## spn2 – Septin homolog spn2 in Schizosaccharomyces pombe

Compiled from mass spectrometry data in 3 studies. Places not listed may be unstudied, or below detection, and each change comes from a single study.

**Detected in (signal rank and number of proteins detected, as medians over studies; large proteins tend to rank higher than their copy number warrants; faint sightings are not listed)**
cultured cells: #1200 of 2400 (3 studies, 1200 to 1500)

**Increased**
thiamine (5 h, slp1 repression) vs 0 h [fission yeast p41-nmt1:slp1 cells grown in EMM]: 1.7× (n=4)
thiamine (6 h, slp1 repression) vs 0 h [fission yeast p41-nmt1:slp1 cells grown in EMM]: 1.7× (n=4)